Mast3 – non-specific serine/threonine protein kinase, Rattus norvegicus

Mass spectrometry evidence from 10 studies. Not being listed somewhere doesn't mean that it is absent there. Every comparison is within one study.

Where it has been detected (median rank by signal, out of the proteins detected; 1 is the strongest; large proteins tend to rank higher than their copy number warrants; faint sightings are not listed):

  nucleus accumbens; no. 1600 of 5900 (2 studies, 1400 to 1900)
  oligodendrocyte precursor cells; no. 1400 of 3400 (1 study)
  INS-1E cells; no. 3100 of 10000 (1 study)
  hippocampus; no. 3300 of 5600 (5 studies, 2100 to 3900)
  medial prefrontal cortex; no. 3000 of 4500 (1 study)

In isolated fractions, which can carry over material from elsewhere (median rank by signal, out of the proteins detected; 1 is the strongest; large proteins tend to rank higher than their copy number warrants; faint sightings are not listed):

  INS-1E cells, cytoplasm; no. 1700 of 6800 (1 study)

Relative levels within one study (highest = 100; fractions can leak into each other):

  fractions of INS-1E cells: cytoplasm 100, whole 45, nucleus 31, membranes 29

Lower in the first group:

  MCAO with 14 days reperfusion vs sham — right cerebral cortex of adult rats — 1.6-fold (n=4)

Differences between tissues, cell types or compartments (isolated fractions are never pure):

  cytoplasm vs total lysate — Rattus norvegicus INS-1E cells — 1.7-fold higher (n=3)
  membrane fraction vs total lysate — Rattus norvegicus INS-1E cells — 1.9-fold lower (n=3)

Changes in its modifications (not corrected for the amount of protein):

  S715 and/or S716 phosphorylation (D3ZL30): DNP vs untreated — differentiated rat L6 myotubes — quantified only in DNP (n=4)
  S715 and/or S716 phosphorylation (D3ZL30): aripiprazole vs untreated — differentiated rat L6 myotubes — quantified only in aripiprazole (n=4)